Rattus norvegicus Rabphilin-3A (Rph3a)

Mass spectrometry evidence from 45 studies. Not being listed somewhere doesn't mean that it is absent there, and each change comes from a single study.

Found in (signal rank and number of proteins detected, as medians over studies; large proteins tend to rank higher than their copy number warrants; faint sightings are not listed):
• visual cortex — no. 100 of 1900 (1 study)
• frontal cortex — no. 360 of 5800 (2 studies, 320 to 400)
• lateral septum — no. 380 of 3800 (1 study)
• neocortex — no. 410 of 3300 (1 study)
• cerebellum molecular layer — no. 520 of 5100 (1 study)
• spinal dorsal horn — no. 370 of 1700 (1 study)
• medial prefrontal cortex — no. 640 of 4500 (1 study)
• hippocampus — no. 630 of 4200 (10 studies, middle half 490 to 770)
• cerebral cortex — no. 620 of 3900 (1 study)
• medial amygdala — no. 680 of 4500 (1 study)
• brain — no. 580 of 3200 (9 studies, middle half 470 to 740)
• neurointermediate lobe of pituitary — no. 1100 of 7400 (2 studies, 920 to 1200)
• cerebellar white matter — no. 890 of 4900 (1 study)
• retina — no. 340 of 690 (1 study)
• nucleus accumbens — no. 1000 of 5900 (2 studies, 980 to 1100)
• spinal cord — no. 1000 of 5500 (4 studies, 760 to 1600)
• cortical neurons — no. 2100 of 4700 (1 study)
• trigeminal ganglion — no. 3100 of 4800 (1 study)

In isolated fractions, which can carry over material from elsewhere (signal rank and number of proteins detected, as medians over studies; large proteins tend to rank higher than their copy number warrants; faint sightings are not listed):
• brain, synaptic vesicles — no. 78 of 2300 (2 studies, 70 to 86)
• hippocampus, synaptoneurosomes — no. 210 of 3800 (1 study)
• forebrain, postsynaptic density lattice — no. 65 of 360 (1 study)
• frontal cortex, synaptosomes — no. 300 of 6700 (1 study)
• cultured neurons, membranes — no. 410 of 2300 (1 study)
• striatum, membranes — no. 480 of 2400 (1 study)
• prefrontal cortex, synaptosomes — no. 500 of 1800 (1 study)
• hippocampus, synaptosomes — no. 590 of 2100 (1 study)

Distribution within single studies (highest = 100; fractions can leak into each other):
• brain 100

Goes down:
• MCAO with 7 days reperfusion vs sham [right cerebral cortex of adult rats]: 1.9-fold (n=4)
• NHE6 knockout vs wild type [hippocampus of 8.5-month-old male rats]: 1.4-fold (n=7)

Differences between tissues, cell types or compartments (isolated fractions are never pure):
• synaptic vesicle fraction vs synaptosome fraction [Rattus norvegicus brain]: 7.2-fold higher (n=3)
• brain vs liver [Rattus norvegicus]: quantified only in brain (n=3)